== Macaca fascicularis GDP-L-fucose synthase (GFUS) ==

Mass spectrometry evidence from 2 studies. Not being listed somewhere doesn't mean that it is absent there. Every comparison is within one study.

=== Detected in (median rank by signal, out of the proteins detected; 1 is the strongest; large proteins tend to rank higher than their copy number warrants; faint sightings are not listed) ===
* spinal cord; #2400 of 5200 (1 study)
* cerebral cortex; #2800 of 5300 (1 study)

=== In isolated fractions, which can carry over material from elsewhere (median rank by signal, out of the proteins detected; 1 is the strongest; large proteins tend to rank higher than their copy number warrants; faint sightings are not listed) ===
* cerebral cortex, synaptosomes; #1700 of 7900 (1 study)